**dpp3 – Dipeptidyl peptidase 3, Danio rerio**

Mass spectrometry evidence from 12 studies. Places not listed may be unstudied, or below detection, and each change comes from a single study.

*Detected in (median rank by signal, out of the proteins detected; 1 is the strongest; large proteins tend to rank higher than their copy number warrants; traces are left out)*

* sperm [#72 of 4700 (1 study)]
* testis [#120 of 1100 (1 study)]
* PAC2 cells [#650 of 6400 (1 study)]
* embryo [#540 of 3800 (1 study)]
* gastrointestinal tract [#440 of 1700 (1 study)]
* atrium [#930 of 5300 (1 study)]
* eye [#690 of 2700 (1 study)]
* ventricle [#1000 of 5000 (1 study)]
* larval trunk [#1200 of 5700 (1 study)]
* endothelial cells [#760 of 2000 (1 study)]
* liver [#1400 of 5200 (1 study)]
* heart [#680 of 1200 (1 study)]

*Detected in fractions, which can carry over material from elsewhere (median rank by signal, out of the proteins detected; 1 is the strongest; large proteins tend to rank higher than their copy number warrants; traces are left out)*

* lens, cortex [#280 of 1600 (1 study)]
* lens, nucleus [#330 of 1500 (1 study)]